== Zymomonas mobilis Biotin carboxyl carrier protein of acetyl-CoA carboxylase (ZMO0736) ==

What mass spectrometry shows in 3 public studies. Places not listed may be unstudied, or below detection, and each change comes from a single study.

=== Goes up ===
Zymomonas mobilis ZM4 cells grown in rich medium with glucose | aerobic vs anaerobic growth, rich medium, growth phase | 3.4x (n=3)
anaerobic minimal-medium cultures of Zymomonas mobilis ZM4 grown on glucose | 15 mM NH4Cl added for 120 min vs N2-fixing control without ammonium | 1.9x (n=2)
Zymomonas mobilis ZM4 cultures grown anaerobically | 50% hydrolysate vs minimal medium | 2.6x (n=3)
Zymomonas mobilis ZM4 cultures grown anaerobically | 100% hydrolysate vs minimal medium | 3.2x (n=3)
Zymomonas mobilis ZM4 cultures grown anaerobically | 0.1 M isobutanol vs untreated minimal medium | 2.5x (n=4)
Zymomonas mobilis ZM4 cultures grown anaerobically | 0.15 M isobutanol vs untreated minimal medium | 1.9x (n=4)

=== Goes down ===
anaerobic minimal-medium cultures of Zymomonas mobilis ZM4 grown on glucose | ammonium-limited shift to N2 fixation (2 h) vs ammonium-replete control at 2 h | 2.1x (n=2)
anaerobic minimal-medium cultures of Zymomonas mobilis ZM4 grown on glucose | 6 h vs first sample during ammonium-limited shift to N2 fixation | 1.7x (n=3)
Zymomonas mobilis ZM4 cultures grown anaerobically | 0.3 M ethanol vs untreated minimal medium | 1.8x (n=3)